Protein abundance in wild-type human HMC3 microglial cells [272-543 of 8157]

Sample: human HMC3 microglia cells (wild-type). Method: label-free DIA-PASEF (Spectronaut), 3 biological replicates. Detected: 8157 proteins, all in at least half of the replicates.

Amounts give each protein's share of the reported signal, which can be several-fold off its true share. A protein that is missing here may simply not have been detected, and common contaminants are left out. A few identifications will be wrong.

gene	protein	share (ppm)
RPL32	Large ribosomal subunit protein eL32	700
RNH1	Ribonuclease inhibitor	700
ETFA	Electron transfer flavoprotein subunit alpha, mitochondrial	700
PHB1	Prohibitin 1	700
PRMT1	Protein arginine N-methyltransferase 1	690
NACA	Nascent polypeptide-associated complex subunit alpha, muscle-specific form	690
TLN1	Talin-1	690
ILF3	Interleukin enhancer-binding factor 3	690
MYL12B/MYL12A	Myosin regulatory light chain 12B	690
ARF1	ADP-ribosylation factor 1	690
STOML2	Stomatin-like protein 2, mitochondrial	690
HADHA	Trifunctional enzyme subunit alpha, mitochondrial	680
PLEC	Plectin	680
ZYX	Zyxin	680
NNMT	Nicotinamide N-methyltransferase	680
NOP58	Nucleolar protein 58	680
COPZ1	Coatomer subunit zeta-1	680
K7ELL7	Glucosidase 2 subunit beta	680
EZR	Ezrin	670
H2BC12	Histone H2B type 1-K	670
TCP1	T-complex protein 1 subunit alpha	670
NPM3	Nucleoplasmin-3	670
SF3B3	Splicing factor 3B subunit 3	670
U2AF2	Splicing factor U2AF 65 kDa subunit	670
LARS1	Leucine--tRNA ligase, cytoplasmic	670
COPS3	COP9 signalosome complex subunit 3	660
CSNK2A1	Casein kinase II subunit alpha	660
EIF4H	Eukaryotic translation initiation factor 4H	650
ADH5	Alcohol dehydrogenase class-3	650
PARP1	Poly [ADP-ribose] polymerase 1	650
PLOD2	Procollagen-lysine,2-oxoglutarate 5-dioxygenase 2	650
ILF2	Interleukin enhancer-binding factor 2	650
AARS1	Alanine--tRNA ligase, cytoplasmic	650
HNRNPA3	Heterogeneous nuclear ribonucleoprotein A3	650
GRPEL1	GrpE protein homolog 1, mitochondrial	650
EIF4G1	Eukaryotic translation initiation factor 4 gamma 1	640
DYNLL1	Dynein light chain 1, cytoplasmic	640
RPL29	Large ribosomal subunit protein eL29	640
YWHAH	14-3-3 protein eta	640
ERH	Enhancer of rudimentary homolog	640
CDC42	Cell division control protein 42 homolog	640
RPS19	Small ribosomal subunit protein eS19	630
DBN1	Drebrin	630
EPRS1	Bifunctional glutamate/proline--tRNA ligase	630
RPS6	Small ribosomal subunit protein eS6	630
TUBB6	Tubulin beta-6 chain	630
ALYREF	THO complex subunit 4	630
CYB5B	Cytochrome b5 type B	620
EIF2S3	Eukaryotic translation initiation factor 2 subunit 3	620
DDX5	Probable ATP-dependent RNA helicase DDX5	620
NPEPPS	Puromycin-sensitive aminopeptidase	620
YWHAG	14-3-3 protein gamma	610
B7Z565	cDNA FLJ54739, highly similar to Alpha-actinin-1	610
PRKAR1A	cAMP-dependent protein kinase type I-alpha regulatory subunit	610
HPRT1	Hypoxanthine phosphoribosyltransferase	610
RDX	Radixin	610
CBR1	Carbonyl reductase [NADPH] 1	600
PSMA1	Proteasome subunit alpha type-1	600
ANP32A	Acidic leucine-rich nuclear phosphoprotein 32 family member A	600
MTREX	Exosome RNA helicase MTR4	600
EHD1	EH domain-containing protein 1	600
MYBBP1A	Myb-binding protein 1A	600
PPIB	Peptidyl-prolyl cis-trans isomerase B	600
CALU	Calumenin	600
ST13	Hsc70-interacting protein	590
SSRP1	FACT complex subunit SSRP1	590
TPR	Nucleoprotein TPR	590
SRSF1	Serine/arginine-rich splicing factor 1	590
ATP5F1A	ATP synthase F(1) complex subunit alpha, mitochondrial	590
PFKP	ATP-dependent 6-phosphofructokinase, platelet type	590
BRIX1	Ribosome biogenesis protein BRX1 homolog	590
RAP1B	Ras-related protein Rap-1b	590
CMPK1	UMP-CMP kinase	580
FN1	Fibronectin	580
HNRNPUL2	Heterogeneous nuclear ribonucleoprotein U-like protein 2	580
PYCR1	Pyrroline-5-carboxylate reductase 1, mitochondrial	580
PPM1G	Protein phosphatase 1G	580
PSMC2	26S proteasome regulatory subunit 7	580
H1-4	Histone H1.4	580
NONO	Non-POU domain-containing octamer-binding protein	580
PPME1	Protein phosphatase methylesterase 1	580
WDR1	WD repeat-containing protein 1	580
RPL27	Large ribosomal subunit protein eL27	580
PSMD12	26S proteasome non-ATPase regulatory subunit 12	570
RAB1A	Ras-related protein Rab-1A	570
RPS26	Small ribosomal subunit protein eS26	570
Q8IWP6	Tubulin beta chain	570
MCM2	DNA replication licensing factor MCM2	570
LMNA	Prelamin-A/C	570
DBI	Acyl-CoA-binding protein	570
DHX15	ATP-dependent RNA helicase DHX15	570
JPT1	Jupiter microtubule associated homolog 1	570
CRYZ	Quinone oxidoreductase	570
DARS1	Aspartate--tRNA ligase, cytoplasmic	570
NUDC	Nuclear migration protein nudC	570
HEL-S-74	Lactoylglutathione lyase	570
RAB7A	Ras-related protein Rab-7a	560
TARS1	Threonine--tRNA ligase 1, cytoplasmic	560
RPL4	Large ribosomal subunit protein uL4	560
RPS11	Small ribosomal subunit protein uS17	560
NUDT21	Cleavage and polyadenylation specificity factor subunit 5	560
ACAT1	Acetyl-CoA acetyltransferase, mitochondrial	560
UAP1	UDP-N-acetylhexosamine pyrophosphorylase	560
COPB1	Coatomer subunit beta	560
G3BP1	Ras GTPase-activating protein-binding protein 1	560
RPL10A	Large ribosomal subunit protein uL1	560
G6PD	Glucose-6-phosphate 1-dehydrogenase	560
YARS1	Tyrosine--tRNA ligase, cytoplasmic	560
DCTN2	Dynactin subunit 2	550
SLC25A5	ADP/ATP translocase 2	550
ESYT1	Extended synaptotagmin-1	550
DEK	Protein DEK	550
ECHS1	Enoyl Coenzyme A hydratase, short chain, 1, mitochondrial	550
NASP	Nuclear autoantigenic sperm protein	550
RPRD1B	Regulation of nuclear pre-mRNA domain-containing protein 1B	550
ARCN1	Coatomer subunit delta	550
NMT1	Glycylpeptide N-tetradecanoyltransferase 1	550
FARSA	Phenylalanine--tRNA ligase alpha subunit	550
CAPZB	F-actin-capping protein subunit beta	550
TUBA4A	Tubulin alpha-4A chain	550
PSME2	Proteasome activator complex subunit 2	540
SLC1A5	Neutral amino acid transporter B(0)	540
NUP93	Nuclear pore complex protein Nup93	540
SNRPE	Small nuclear ribonucleoprotein E	540
SLC25A3	Solute carrier family 25 member 3	540
CYCS	Cytochrome c	540
CKAP5	Cytoskeleton-associated protein 5	540
H3BNC9	40S ribosomal protein S17	540
HK1	Hexokinase-1	540
EIF1	Eukaryotic translation initiation factor 1	530
CUTA	Protein CutA	530
ARPC3	Actin-related protein 2/3 complex subunit 3	530
TOMM22	Mitochondrial import receptor subunit TOM22 homolog	530
CAPZA1	F-actin-capping protein subunit alpha-1	530
SRSF3	Serine/arginine-rich splicing factor 3	530
APEX1	DNA repair nuclease/redox regulator APEX1	530
TXNDC5	Thioredoxin domain-containing protein 5	520
RPS15A	Small ribosomal subunit protein uS8	520
SUPT16H	FACT complex subunit SPT16	520
RANGAP1	Ran GTPase-activating protein 1	520
TOP2A	DNA topoisomerase 2-alpha	520
RTRAF	RNA transcription, translation and transport factor protein	520
SEPTIN7	Septin-7	520
LRRC59	Leucine-rich repeat-containing protein 59	520
VARS1	Valine--tRNA ligase	520
EIF2S1	Eukaryotic translation initiation factor 2 subunit 1	520
DLD	Dihydrolipoyl dehydrogenase, mitochondrial	520
LASP1	LIM and SH3 domain protein 1	510
DYNLRB1	Dynein light chain roadblock-type 1	510
DDX1	ATP-dependent RNA helicase DDX1	510
ARFGEF2	Brefeldin A-inhibited guanine nucleotide-exchange protein 2	510
MYH10	Myosin-10	510
TNPO1	Transportin-1	510
FLNB	Filamin-B	510
PLIN3	Perilipin-3	510
EIF3B	Eukaryotic translation initiation factor 3 subunit B	510
PSMD13	26S proteasome non-ATPase regulatory subunit 13	510
CBX3	Chromobox protein homolog 3	510
DDX50	ATP-dependent RNA helicase DDX50	510
UFD1	Ubiquitin recognition factor in ER-associated degradation protein 1	500
HMGB2	High mobility group protein B2	500
PSMC4	26S proteasome regulatory subunit 6B	500
P4HA1	Prolyl 4-hydroxylase subunit alpha-1	500
CANX	Calnexin	500
IPO9	Importin-9	500
PPP1CA	Serine/threonine-protein phosphatase PP1-alpha catalytic subunit	500
UQCRC2	Cytochrome b-c1 complex subunit 2, mitochondrial	500
SRSF9	Serine/arginine-rich splicing factor 9	500
CCAR2	Cell cycle and apoptosis regulator protein 2	500
ATL3	Atlastin-3	500
CUL4B	Cullin-4B	500
MCM6	DNA replication licensing factor MCM6	500
TPM4	Tropomyosin alpha-4 chain	490
SND1	Staphylococcal nuclease domain-containing protein 1	490
PSMA6	Proteasome subunit alpha type-6	490
RRM1	Ribonucleoside-diphosphate reductase large subunit	490
SDHA	Succinate dehydrogenase [ubiquinone] flavoprotein subunit, mitochondrial	490
CAPRIN1	Caprin-1	490
SERPINB6	Serpin B6	490
RUVBL2	RuvB-like 2	480
MYO1C	Unconventional myosin-Ic	480
DTYMK	Thymidylate kinase	480
GNG12	Guanine nucleotide-binding protein G(I)/G(S)/G(O) subunit gamma-12	480
ARHGAP1	Rho GTPase-activating protein 1	480
TXNDC17	Thioredoxin domain-containing protein 17	480
IDH2	Isocitrate dehydrogenase [NADP], mitochondrial	480
PFDN5	Prefoldin subunit 5	480
ACAT2	Acetyl-CoA acetyltransferase, cytosolic	480
DIAPH1	Protein diaphanous homolog 1	480
CARS1	Cysteine--tRNA ligase, cytoplasmic	480
NAP1L4	Nucleosome assembly protein 1-like 4	480
IPO7	Importin-7	480
CSDE1	Cold shock domain-containing protein E1	480
TMSB10	Thymosin beta-10	480
RARS1	Arginine--tRNA ligase, cytoplasmic	480
RPL24	Large ribosomal subunit protein eL24	470
RCN3	Reticulocalbin-3	470
MARS1	Methionine--tRNA ligase, cytoplasmic	470
NME1	Nucleoside diphosphate kinase A	470
PHB2	Prohibitin-2	470
ACO1	Cytoplasmic aconitate hydratase	470
KARS1	Lysine--tRNA ligase	470
ATP1A1	Sodium/potassium-transporting ATPase subunit alpha-1	470
PEBP1	Phosphatidylethanolamine-binding protein 1	470
RPS28	Small ribosomal subunit protein eS28	470
RAB2A	Ras-related protein Rab-2A	470
RSL1D1	Ribosomal L1 domain-containing protein 1	470
DAZAP1	DAZ-associated protein 1	470
UBE2I	SUMO-conjugating enzyme UBC9	460
NUP62	Nuclear pore glycoprotein p62	460
STRAP	Serine-threonine kinase receptor-associated protein	460
TMSB4X	Thymosin beta-4	460
HM13	Signal peptide peptidase	460
PRDX2	Peroxiredoxin-2	460
ACOT9	Acyl-coenzyme A thioesterase 9, mitochondrial	460
AP2B1	AP-2 complex subunit beta	460
SF3B2	Splicing factor 3B subunit 2	460
PAFAH1B1	Platelet-activating factor acetylhydrolase IB subunit beta	460
SEPTIN9	Septin-9	460
PSMD3	26S proteasome non-ATPase regulatory subunit 3	450
EIF4A2	Eukaryotic initiation factor 4A-II	450
FHL2	Four and a half LIM domains protein 2	450
HSPH1	Heat shock protein 105 kDa	450
COPA	Coatomer subunit alpha	450
EIF2S2	Eukaryotic translation initiation factor 2 subunit 2	450
ACO2	Aconitate hydratase, mitochondrial	450
KHSRP	Far upstream element-binding protein 2	450
PGD	6-phosphogluconate dehydrogenase, decarboxylating	450
TRA2B	Transformer-2 protein homolog beta	440
HADHB	Trifunctional enzyme subunit beta, mitochondrial	440
RPS23	Small ribosomal subunit protein uS12	440
IQGAP1	Ras GTPase-activating-like protein IQGAP1	440
TOP2B	DNA topoisomerase 2-beta	440
DDX6	Probable ATP-dependent RNA helicase DDX6	440
SNRNP70	U1 small nuclear ribonucleoprotein 70 kDa	440
OTUB1	Ubiquitin thioesterase OTUB1	440
HNRNPA0	Heterogeneous nuclear ribonucleoprotein A0	440
MOB1B/MOB1A	MOB kinase activator 1B	440
PICALM	Phosphatidylinositol-binding clathrin assembly protein	440
MACROH2A1	Core histone macro-H2A.1	440
CALD1	Caldesmon	440
CORO1C	Coronin-1C	440
PSMA2	Proteasome subunit alpha type-2	430
PSPC1	Paraspeckle component 1	430
ANP32E	Acidic leucine-rich nuclear phosphoprotein 32 family member E	430
GOT1	Aspartate aminotransferase, cytoplasmic	430
H2AZ1/H2AZ2	Histone H2A.Z	430
TP53	Cellular tumor antigen p53	430
API5	Apoptosis inhibitor 5	430
PSMA4	Proteasome subunit alpha type-4	430
EMG1	Ribosomal RNA small subunit methyltransferase NEP1	430
NOP56	Nucleolar protein 56	430
NXN	Nucleoredoxin	430
ABCE1	ATP-binding cassette sub-family E member 1	430
NSUN2	RNA cytosine C(5)-methyltransferase NSUN2	430
RPL10	Large ribosomal subunit protein uL16	430
KTN1	Kinectin	430
RPL23A	Large ribosomal subunit protein uL23	430
PSMD6	26S proteasome non-ATPase regulatory subunit 6	430
ARPC2	Actin-related protein 2/3 complex subunit 2	430
SPTAN1	Spectrin alpha chain, non-erythrocytic 1	430
TCOF1	Treacle protein	420
TIMM44	Mitochondrial import inner membrane translocase subunit TIM44	420
SRP68	Signal recognition particle subunit SRP68	420
EIF4G2	Eukaryotic translation initiation factor 4 gamma 2	420
MAP4	Microtubule-associated protein	420
SERBP1	SERPINE1 mRNA-binding protein 1	420
DIABLO	Diablo IAP-binding mitochondrial protein	420
IMMT	MICOS complex subunit MIC60	420
HEATR1	HEAT repeat-containing protein 1	420
FKBP10	Peptidyl-prolyl cis-trans isomerase FKBP10	420
DDB1	DNA damage-binding protein 1	420